## MFSD14A, Hippocampus abundant transcript 1 protein in Homo sapiens

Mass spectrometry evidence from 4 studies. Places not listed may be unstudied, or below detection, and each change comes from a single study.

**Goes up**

day 17 of differentiation vs day 0 [human induced pluripotent stem cells differentiated into keratinocytes in culture]: 1.6x (n=5)
MYLIP knockdown vs non-targeting control [lysosomes isolated by Lyso-IP from human K562 CRISPRi cells (total lysosomal extract)]: 1.4x (n=3)
ATP6V1E1 knockdown vs non-targeting control [lysosomes isolated by Lyso-IP from human K562 CRISPRi cells (total lysosomal extract)]: 1.5x (n=3)
tRNALeu(TAA) transfection vs no tRNA, both with 100 nM camptothecin [human TOV-112D ovarian cancer cells treated with transfection reagent]: 1.8x (n=3)

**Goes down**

10 µM TBBPA vs DMSO (4 days) [in vitro differentiated human SGBS adipocytes]: 2.2x (n=4)
10 µM TBBPA vs DMSO (8 days) [in vitro differentiated human SGBS adipocytes]: 3.2x (n=4)
10 µM TCBPA vs DMSO (8 days) [in vitro differentiated human SGBS adipocytes]: 2x (n=4)